Pseudomonas aeruginosa lptC (Lipopolysaccharide export system protein LptC) [Q9HVV8]

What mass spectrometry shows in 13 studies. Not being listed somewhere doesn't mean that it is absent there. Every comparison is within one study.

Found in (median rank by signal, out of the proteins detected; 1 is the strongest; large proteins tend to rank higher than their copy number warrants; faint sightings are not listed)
cultured cells (Pseudomonas aeruginosa with Pseudomonas phage WCHPA-P1)	#910 of 3400 (1 study)
cultured cells	#1100 of 3100 (10 studies, middle half 1100 to 1400)
cultured cells (Pseudomonas aeruginosa with Pseudomonas phage phiKZ)	#1200 of 3000 (2 studies, 1100 to 1200)
intracellular in epithelial cells (Pseudomonas aeruginosa with Homo sapiens)	#1900 of 4200 (1 study)
pellicle biofilm	#1300 of 1800 (1 study)

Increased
carbenicillin (4 h) vs untreated 4 h control [Pseudomonas aeruginosa clinical isolate LESB58 grown in cation-adjusted Mueller-Hinton broth]: 3× (n=4)
oxaborole-resistant mutant 5 vs wild type [Pseudomonas aeruginosa cultured in LB medium to early stationary phase]: 2.4× (n=4)
oxaborole-resistant mutant 7 vs wild type [Pseudomonas aeruginosa cultured in LB medium to early stationary phase]: 2.3× (n=4)
oxaborole-resistant mutant 10 vs wild type [Pseudomonas aeruginosa cultured in LB medium to early stationary phase]: 2.6× (n=4)
oxaborole-resistant mutant 11 vs wild type [Pseudomonas aeruginosa cultured in LB medium to early stationary phase]: 3.2× (n=4)